## ARPC4 (Actin-related protein 2/3 complex subunit 4), Gallus gallus

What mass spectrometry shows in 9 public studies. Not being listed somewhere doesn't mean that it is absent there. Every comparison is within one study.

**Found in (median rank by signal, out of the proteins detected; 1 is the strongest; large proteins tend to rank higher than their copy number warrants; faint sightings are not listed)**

brain — rank 280 of 6300 (1 study)
chondrogenic micromass culture — rank 360 of 5900 (1 study)
midbrain — rank 520 of 5800 (1 study)
liver — rank 640 of 5300 (1 study)
DT40 cells — rank 850 of 5100 (2 studies, 790 to 910)
skeletal muscle — rank 590 of 1000 (1 study)
embryonic fibroblasts — rank 960 of 2300 (1 study)
bursa of Fabricius (Gallus gallus with Reticuloendotheliosis virus) — rank 2200 of 5600 (1 study)

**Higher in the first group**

day 15 vs day 1 of chondrogenic culture — chondrogenic micromass cultures from chicken embryonic limb bud chondroprogenitor cells — 3.2x (n=3)
day 6 vs day 1 of chondrogenic culture — chondrogenic micromass cultures from chicken embryonic limb bud chondroprogenitor cells — 2.2x (n=3)